Title: glyA, Serine hydroxymethyltransferase in Clostridioides difficile

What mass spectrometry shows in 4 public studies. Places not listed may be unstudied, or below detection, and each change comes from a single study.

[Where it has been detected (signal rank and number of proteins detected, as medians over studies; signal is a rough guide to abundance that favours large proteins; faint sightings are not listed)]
- cultured cells	#220 of 1600 (3 studies, 92 to 250)
- cultured cells (Clostridioides difficile with Agathobacter rectalis)	#280 of 1700 (1 study)

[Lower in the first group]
- spores vs vegetative cells, in spores of Clostridioides difficile 630 vs vegetative cells of Clostridioides difficile 630 grown in culture: 1.5× (n=3)